Title: Proteome of wild-type Candida albicans cells before copper exposure [1-286 of 4587]

Wild-type Candida albicans yeast cells were grown in culture and sampled just before excess copper was added. They are the starting point of a copper-stress time course. Copper is an essential cofactor but toxic in excess, and host immune cells use it against fungal pathogens.

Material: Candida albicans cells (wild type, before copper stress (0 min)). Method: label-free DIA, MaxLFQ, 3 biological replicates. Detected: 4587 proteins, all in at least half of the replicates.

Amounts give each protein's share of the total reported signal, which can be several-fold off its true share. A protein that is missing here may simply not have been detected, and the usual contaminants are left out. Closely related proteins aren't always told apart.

1. TEF1/TEF2 – Elongation factor 1-alpha 1: 31000 ppm
2. ENO1 – Enolase 1: 17000 ppm
3. TDH3 – Glyceraldehyde-3-phosphate dehydrogenase: 13000 ppm
4. RPS7A – Small ribosomal subunit protein eS7: 12000 ppm
5. RPL4B – Large ribosomal subunit protein uL4: 11000 ppm
6. FBA1 – Fructose-bisphosphate aldolase: 10000 ppm
7. ASC1 – Small ribosomal subunit protein RACK1: 10000 ppm
8. PDC11 – Pyruvate decarboxylase: 9700 ppm
9. EFB1 – Translation elongation factor 1 subunit beta: 9300 ppm
10. RPS19A – Small ribosomal subunit protein eS19: 9100 ppm
11. RPL9B – Large ribosomal subunit protein uL6: 9100 ppm
12. RPS24 – Small ribosomal subunit protein eS24: 8600 ppm
13. RPS42 – Small ribosomal subunit protein eS4: 8400 ppm
14. RPL13 – Large ribosomal subunit protein eL13: 8300 ppm
15. RPL12 – Large ribosomal subunit protein uL11: 7700 ppm
16. RPL6 – Large ribosomal subunit protein eL6: 7700 ppm
17. RPL8B – Large ribosomal subunit protein eL8B: 7500 ppm
18. RPS9B – Small ribosomal subunit protein uS4: 7500 ppm
19. RPS8A – Small ribosomal subunit protein eS8: 7500 ppm
20. RPL2 – Large ribosomal subunit protein uL2: 7500 ppm
21. SSB1 – Hsp70 chaperone Ssb: 7400 ppm
22. RPS12 – Small ribosomal subunit protein eS12: 7400 ppm
23. ADH1 – alcohol dehydrogenase: 7300 ppm
24. CEF3 – Elongation factor 3: 7100 ppm
25. RPL24A – Large ribosomal subunit protein eL24: 7100 ppm
26. RPS10 – Small ribosomal subunit protein eS10: 6800 ppm
27. ATP1 – ATP synthase subunit alpha: 6700 ppm
28. RPS1 – Small ribosomal subunit protein eS1: 6600 ppm
29. RPS17B – Small ribosomal subunit protein eS17: 6500 ppm
30. RPL14 – Large ribosomal subunit protein eL14: 6400 ppm
31. PET9 – ADP/ATP translocase: 6300 ppm
32. RPS21 – Small ribosomal subunit protein uS5: 6000 ppm
33. RPS28B – Small ribosomal subunit protein eS28: 6000 ppm
34. RPP0 – 60S acidic ribosomal protein P0: 5800 ppm
35. RPL3 – Large ribosomal subunit protein uL3: 5800 ppm
36. PGK1 – Phosphoglycerate kinase: 5700 ppm
37. RPS3 – Small ribosomal subunit protein uS3: 5700 ppm
38. RPL28 – Large ribosomal subunit protein uL15: 5700 ppm
39. RPS5 – Small ribosomal subunit protein uS7: 5500 ppm
40. RPL34B – Large ribosomal subunit protein eL34: 5400 ppm
41. RPS22B/RPS22A – Small ribosomal subunit protein uS8B: 5300 ppm
42. RPL15A – Large ribosomal subunit protein eL15: 5200 ppm
43. RPS18 – Small ribosomal subunit protein uS13: 5100 ppm
44. RPS26A – Small ribosomal subunit protein eS26: 5100 ppm
45. RPL20B – Large ribosomal subunit protein eL20: 5100 ppm
46. RPL23A – Large ribosomal subunit protein uL14: 5000 ppm
47. RPP1B – Ribosomal protein P1B: 4900 ppm
48. CDC19 – Pyruvate kinase: 4900 ppm
49. RPL32 – Large ribosomal subunit protein eL32: 4900 ppm
50. RPS6A – Small ribosomal subunit protein eS6: 4900 ppm
51. RPL17B – Large ribosomal subunit protein uL22: 4800 ppm
52. RPL10A – Large ribosomal subunit protein uL1: 4800 ppm
53. RPP1A – Large ribosomal subunit protein P1A: 4800 ppm
54. RPL36 – Large ribosomal subunit protein eL36: 4700 ppm
55. RPL27A – Large ribosomal subunit protein eL27: 4700 ppm
56. RPP2B – Ribosomal protein P2B: 4700 ppm
57. ATP2 – ATP synthase subunit beta: 4600 ppm
58. RPP2A – Ribosomal protein P2A: 4600 ppm
59. RPL19A – Large ribosomal subunit protein eL19: 4500 ppm
60. RPS15 – Small ribosomal subunit protein uS19: 4500 ppm
61. EFT2 – Elongation factor 2: 4500 ppm
62. RPS27 – Small ribosomal subunit protein eS27: 4500 ppm
63. TSA1B/TSA1 – Peroxiredoxin TSA1-B: 4300 ppm
64. RPS13 – Small ribosomal subunit protein uS15: 4300 ppm
65. RPL5 – Large ribosomal subunit protein uL18: 4300 ppm
66. RPS14B – Small ribosomal subunit protein uS11: 4300 ppm
67. RPL33A – Large ribosomal subunit protein eL33: 4200 ppm
68. SSA2 – Heat shock protein SSA2: 4200 ppm
69. RPS20 – Small ribosomal subunit protein uS10: 4200 ppm
70. RPL21A – Large ribosomal subunit protein eL21: 4100 ppm
71. orf19.4149.1 – Small ribosomal subunit protein uS17: 3900 ppm
72. RPL31B – Large ribosomal subunit protein eL31: 3800 ppm
73. RPS25B – Small ribosomal subunit protein eS25: 3700 ppm
74. RPL18 – Large ribosomal subunit protein eL18: 3700 ppm
75. YNK1 – Nucleoside diphosphate kinase: 3700 ppm
76. RPL38 – Large ribosomal subunit protein eL38: 3600 ppm
77. POR1 – Mitochondrial outer membrane protein porin: 3500 ppm
78. UBI3 – Ubiquitin-ribosomal protein eS31 fusion protein: 3500 ppm
79. RPL11 – Large ribosomal subunit protein uL5: 3400 ppm
80. RPL10 – Large ribosomal subunit protein uL16: 3400 ppm
81. CAALFM_CR08480CA – Small ribosomal subunit protein uS14: 3400 ppm
82. GPM1 – Phosphoglycerate mutase: 3400 ppm
83. SAH1 – Adenosylhomocysteinase: 3200 ppm
84. RPL26B – Large ribosomal subunit protein uL24: 3200 ppm
85. TMA19 – Translationally-controlled tumor protein homolog: 3200 ppm
86. TPI1 – Triosephosphate isomerase: 3100 ppm
87. HSP90 – Heat shock protein 90 homolog: 3100 ppm
88. RPS16A – Small ribosomal subunit protein uS9: 3100 ppm
89. PMA1: 3100 ppm
90. HTA2 – Histone H2A.2: 3100 ppm
91. RPL25 – Large ribosomal subunit protein uL23: 3000 ppm
92. CAALFM_C303470WA – Succinate-semialdehyde dehydrogenase: 2900 ppm
93. EGD1 – Nascent polypeptide-associated complex subunit beta: 2800 ppm
94. CAM1 – Translation elongation factor EF1B gamma: 2800 ppm
95. TIF1 – ATP-dependent RNA helicase eIF4A: 2700 ppm
96. EGD2 – Nascent polypeptide-associated complex subunit alpha: 2700 ppm
97. SSC1 – Heat shock protein SSC1, mitochondrial: 2700 ppm
98. GND1 – 6-phosphogluconate dehydrogenase, decarboxylating: 2600 ppm
99. IPP1 – Inorganic pyrophosphatase: 2500 ppm
100. RPL7A – Large ribosomal subunit protein uL30: 2400 ppm
101. RPL35 – Large ribosomal subunit protein uL29: 2400 ppm
102. MIR1 – Mitochondrial thiamine pyrophosphate carrier 1: 2400 ppm
103. RPL44 – Large ribosomal subunit protein eL42: 2300 ppm
104. RPS21B – Small ribosomal subunit protein eS21: 2300 ppm
105. CYP1 – Peptidyl-prolyl cis-trans isomerase: 2300 ppm
106. HMA1 – tRNA threonylcarbamoyladenosine dehydratase: 2200 ppm
107. RPL16A – Large ribosomal subunit protein uL13: 2200 ppm
108. TAL1 – Transaldolase: 2200 ppm
109. PGI1 – Glucose-6-phosphate isomerase: 2100 ppm
110. CPR6 – Peptidyl-prolyl cis-trans isomerase D: 2100 ppm
111. SNU13 – 13 kDa ribonucleoprotein-associated protein: 2100 ppm
112. RPL39 – Large ribosomal subunit protein eL39: 2100 ppm
113. HSP60 – Heat shock protein 60, mitochondrial: 2100 ppm
114. ACO1 – Aconitate hydratase, mitochondrial: 2000 ppm
115. ACT1 – Actin: 2000 ppm
116. CAALFM_CR05910WA – Transcription elongation factor 1 homolog: 2000 ppm
117. RPS0 – Small ribosomal subunit protein uS2: 2000 ppm
118. RPS23A – Small ribosomal subunit protein uS12: 2000 ppm
119. BMH1 – 14-3-3 protein homolog: 2000 ppm
120. CIT1 – Citrate synthase: 1900 ppm
121. RPL22B – Large ribosomal subunit protein eL22: 1900 ppm
122. RPL30 – Large ribosomal subunit protein eL30: 1900 ppm
123. HTZ1 – Histone H2A.Z: 1900 ppm
124. IDH1 – Isocitrate dehydrogenase [NAD] subunit 1, mitochondrial: 1900 ppm
125. MET6 – 5-methyltetrahydropteroyltriglutamate--homocysteine methyltransferase: 1900 ppm
126. ILV5 – Ketol-acid reductoisomerase, mitochondrial: 1900 ppm
127. FAS1 – Fatty acid synthase subunit beta: 1800 ppm
128. RPL43A – Large ribosomal subunit protein eL43: 1800 ppm
129. ANB1 – Eukaryotic translation initiation factor 5A: 1800 ppm
130. IDH2 – Isocitrate dehydrogenase [NAD] subunit 2, mitochondrial: 1800 ppm
131. HTB2 – Histone H2B.2: 1800 ppm
132. HGT6 – Hexose transporter: 1800 ppm
133. STM1 – Ribosome-associated protein STM1: 1700 ppm
134. PDB1 – Pyruvate dehydrogenase E1 component subunit beta: 1700 ppm
135. NHP6 – Non-histone chromosomal protein 6: 1700 ppm
136. PAB1 – Polyadenylate-binding protein, cytoplasmic and nuclear: 1600 ppm
137. COX2 – Cytochrome c oxidase subunit 2: 1600 ppm
138. KRS1 – Lysine--tRNA ligase: 1600 ppm
139. ECM33 – Ecm33p: 1600 ppm
140. MSI3 – Heat shock protein homolog SSE1: 1500 ppm
141. KAR2 – Endoplasmic reticulum chaperone BIP: 1500 ppm
142. COX5 – Cytochrome c oxidase subunit Va: 1500 ppm
143. HXK2 – Hexokinase-2: 1500 ppm
144. ATP7 – ATP synthase subunit d, mitochondrial: 1500 ppm
145. ATP4 – ATP synthase subunit 4: 1400 ppm
146. GSP1 – GTP-binding nuclear protein: 1400 ppm
147. QCR2 – Cytochrome b-c1 complex subunit 2, mitochondrial: 1400 ppm
148. ARF2 – ADP-ribosylation factor: 1300 ppm
149. MDH1-1 – Malate dehydrogenase: 1300 ppm
150. PIL1 – Lipid-binding protein: 1300 ppm
151. ASN1 – asparagine synthase (glutamine-hydrolyzing): 1300 ppm
152. SSZ1 – Ssz1p: 1200 ppm
153. ADK1 – Adenylate kinase: 1200 ppm
154. TKL1 – Transketolase: 1200 ppm
155. SAM2 – S-adenosylmethionine synthase: 1200 ppm
156. MPG1 – Mannose-1-phosphate guanyltransferase: 1100 ppm
157. COX1 – Cytochrome c oxidase subunit 1: 1100 ppm
158. DUG1 – Cys-Gly metallodipeptidase DUG1: 1100 ppm
159. MNT1 – Glycolipid 2-alpha-mannosyltransferase 1: 1100 ppm
160. ATP18 – F1F0 ATP synthase subunit i: 1100 ppm
161. TUF1 – Elongation factor Tu: 1100 ppm
162. ARO4 – Phospho-2-dehydro-3-deoxyheptonate aldolase, tyrosine-inhibited: 1100 ppm
163. COF1 – Cofilin: 1100 ppm
164. COX8 – Cytochrome c oxidase subunit 8, mitochondrial: 1100 ppm
165. FAS2 – Fatty acid synthase subunit alpha: 1000 ppm
166. LSP1 – Lipid-binding protein: 1000 ppm
167. ACS2 – Acetyl-coenzyme A synthetase 2: 970 ppm
168. LPD1 – Dihydrolipoyl dehydrogenase: 970 ppm
169. YBN5 – Obg-like ATPase 1: 970 ppm
170. CAALFM_C114090WA – 10 kDa heat shock protein, mitochondrial: 960 ppm
171. TRX1 – Thioredoxin: 960 ppm
172. IMH3 – Inosine-5'-monophosphate dehydrogenase: 950 ppm
173. TOM22 – Tom22p: 940 ppm
174. SNZ1 – pyridoxal 5'-phosphate synthase (glutamine hydrolyzing): 930 ppm
175. CYT1 – Cytochrome b-c1 complex catalytic subunit, mitochondrial: 930 ppm
176. CAM1-1 – Cam1-1p: 910 ppm
177. LSC2 – Succinate--CoA ligase [ADP-forming] subunit beta, mitochondrial: 910 ppm
178. ATP5 – ATP synthase subunit 5, mitochondrial: 900 ppm
179. CBF5 – H/ACA ribonucleoprotein complex subunit CBF5: 900 ppm
180. YDJ1 – Type I HSP40 co-chaperone: 900 ppm
181. PDA1 – Pyruvate dehydrogenase E1 component subunit alpha: 870 ppm
182. COX4 – Cytochrome c oxidase subunit 4, mitochondrial: 860 ppm
183. ATP14 – F1F0 ATP synthase subunit h: 850 ppm
184. NOP58 – Nucleolar protein 58: 850 ppm
185. PDI1 – protein disulfide-isomerase: 850 ppm
186. HHT21 – Histone H3.1/H3.2: 840 ppm
187. SDH12 – Succinate dehydrogenase [ubiquinone] flavoprotein subunit, mitochondrial: 830 ppm
188. QCR7 – Cytochrome b-c1 complex subunit 7, mitochondrial: 820 ppm
189. RPL37B – Large ribosomal subunit protein eL37: 820 ppm
190. TIF6 – Eukaryotic translation initiation factor 6: 810 ppm
191. GAR1 – H/ACA ribonucleoprotein complex subunit: 810 ppm
192. ATP3 – ATP synthase subunit gamma: 790 ppm
193. ERG10 – Acetyl-CoA acetyltransferase: 790 ppm
194. ACB1 – Long-chain fatty acid transporter: 790 ppm
195. TUB2 – Tubulin beta chain: 780 ppm
196. SUB2 – ATP-dependent RNA helicase SUB2: 770 ppm
197. FDH3 – S-(hydroxymethyl)glutathione dehydrogenase: 770 ppm
198. MRPL37 – Large ribosomal subunit protein mL54: 770 ppm
199. CAALFM_C100160CA – RRM domain-containing protein: 770 ppm
200. HHF1 – Histone H4: 770 ppm
201. TIF3 – Tif3p: 770 ppm
202. AHP1 – Thioredoxin peroxidase: 760 ppm
203. HPT1 – Hypoxanthine phosphoribosyltransferase: 760 ppm
204. CAR2 – Ornithine aminotransferase: 760 ppm
205. LAT1 – Acetyltransferase component of pyruvate dehydrogenase complex: 760 ppm
206. CYC1 – Cytochrome c: 760 ppm
207. COX9 – Cytochrome c oxidase subunit 9, mitochondrial: 750 ppm
208. CAALFM_C207190CA – Mitochondrial nucleoid protein: 750 ppm
209. ERG13 – Hydroxymethylglutaryl-CoA synthase: 750 ppm
210. COB – Cytochrome b: 750 ppm
211. CAALFM_C603130WA – Uncharacterized protein: 730 ppm
212. ILS1 – Isoleucine--tRNA ligase, cytoplasmic: 710 ppm
213. LSC1 – Succinate--CoA ligase [ADP-forming] subunit alpha, mitochondrial: 710 ppm
214. CRD2 – Crd2p: 710 ppm
215. BFR1 – Bfr1p: 700 ppm
216. SIK1 – Nucleolar protein 56: 700 ppm
217. MBF1 – Multiprotein-bridging factor 1: 700 ppm
218. CAALFM_C304370CA – Nucleolar 27S pre-rRNA processing Urb2/Npa2 C-terminal domain-containing protein: 700 ppm
219. TIF45 – Eukaryotic translation initiation factor 4E: 700 ppm
220. RBP1 – FK506-binding protein 1: 690 ppm
221. TPM2 – Tropomyosin: 690 ppm
222. ZUO1 – Zuotin: 690 ppm
223. MGE1 – GrpE protein homolog: 680 ppm
224. DED1 – ATP-dependent RNA helicase DED1: 670 ppm
225. FPR3 – FK506-binding protein 3: 660 ppm
226. TUB1 – Tubulin alpha chain: 660 ppm
227. PMM1 – Phosphomannomutase: 650 ppm
228. RHR2 – Glycerol-1-phosphatase: 650 ppm
229. ADE17 – Bifunctional phosphoribosylaminoimidazolecarboxamide formyltransferase/IMP cyclohydrolase: 640 ppm
230. HSP21 – Small heat shock protein 21: 640 ppm
231. YWP1 – Yeast-form wall Protein 1: 640 ppm
232. GRS1 – glycine--tRNA ligase: 630 ppm
233. MLC1 – Mlc1p: 620 ppm
234. ALD5 – Aldehyde dehydrogenase (NAD(P)(+)): 620 ppm
235. FRS2 – Phenylalanine--tRNA ligase alpha subunit: 620 ppm
236. TIF11 – Eukaryotic translation initiation factor 1A: 620 ppm
237. SPE3 – Spermidine synthase: 620 ppm
238. RIP1 – Cytochrome b-c1 complex subunit Rieske, mitochondrial: 600 ppm
239. CAALFM_C400330CA – ATP synthase F(0) complex subunit e, mitochondrial: 600 ppm
240. CAALFM_C103510CA – Uncharacterized protein: 600 ppm
241. CAALFM_C404800WA – Reticulon-like protein: 580 ppm
242. HEM13 – coproporphyrinogen oxidase: 580 ppm
243. KRE30 – ATP-binding cassette family ATPase: 580 ppm
244. CAALFM_C208160CA – Protein YOP1: 570 ppm
245. HIS1 – ATP phosphoribosyltransferase: 570 ppm
246. APT1 – Adenine phosphoribosyltransferase: 570 ppm
247. TUP1 – Transcriptional repressor TUP1: 570 ppm
248. CDC48 – AAA family ATPase: 570 ppm
249. TRR1 – Thioredoxin reductase: 570 ppm
250. TOM20 – Mitochondrial import receptor subunit TOM20: 560 ppm
251. ARO3 – Phospho-2-dehydro-3-deoxyheptonate aldolase: 560 ppm
252. NOP1 – rRNA 2'-O-methyltransferase fibrillarin: 560 ppm
253. CAALFM_C105630CA – IPO4/5-like TPR repeats domain-containing protein: 560 ppm
254. SBP1 – Sbp1p: 550 ppm
255. CYS4 – Cystathionine beta-synthase: 550 ppm
256. TOM40 – Translocase of outer membrane 40 kDa subunit: 550 ppm
257. HMO1 – Transcriptional regulator HMO1: 540 ppm
258. CLC1 – Clathrin light chain: 540 ppm
259. CYS3 – cystathionine gamma-lyase: 530 ppm
260. SES1 – Serine--tRNA ligase, cytoplasmic: 530 ppm
261. MAM33 – Mam33p: 530 ppm
262. ILV3 – dihydroxy-acid dehydratase: 530 ppm
263. ATP16 – ATP synthase subunit delta, mitochondrial: 530 ppm
264. ATP17 – F1F0 ATP synthase subunit f: 530 ppm
265. HTS1 – Histidine--tRNA ligase, mitochondrial: 520 ppm
266. COR1 – Cytochrome b-c1 complex reductase subunit, mitochondrial: 520 ppm
267. MUQ1 – ethanolamine-phosphate cytidylyltransferase: 520 ppm
268. CTR1 – Copper transport protein CTR1: 520 ppm
269. CAALFM_CR10140WA – NADH-ubiquinone oxidoreductase 78 kDa subunit, mitochondrial: 520 ppm
270. CAALFM_C104360CA – ATPase inhibitor, mitochondrial: 510 ppm
271. CAALFM_C202310WA – Uncharacterized protein: 510 ppm
272. SHM2 – Serine hydroxymethyltransferase, cytosolic: 510 ppm
273. DED81 – asparagine--tRNA ligase: 510 ppm
274. MIS11 – C-1-tetrahydrofolate synthase, cytoplasmic: 500 ppm
275. ACC1 – Acetyl-CoA carboxylase: 500 ppm
276. HHO1 – Histone H1: 500 ppm
277. APE2 – Aminopeptidase 2: 500 ppm
278. CAALFM_C703660CA – proline--tRNA ligase: 500 ppm
279. HOM6 – Homoserine dehydrogenase: 500 ppm
280. KGD1 – 2-oxoglutarate dehydrogenase, mitochondrial: 500 ppm
281. COX6 – Cytochrome c oxidase subunit 6, mitochondrial: 490 ppm
282. UBC4 – E2 ubiquitin-conjugating enzyme: 490 ppm
283. SER33 – 2-oxoglutarate reductase: 480 ppm
284. TIF33 – PCI domain-containing protein: 480 ppm
285. SDH2 – Succinate dehydrogenase [ubiquinone] iron-sulfur subunit, mitochondrial: 480 ppm
286. DBP2 – ATP-dependent RNA helicase DBP2: 480 ppm

Elongation factors, ribosomal proteins and glycolytic and fermentative enzymes such as enolase, glyceraldehyde-3-phosphate dehydrogenase, aldolase, pyruvate decarboxylase Pdc11 and alcohol dehydrogenase Adh1 dominate the top of the list.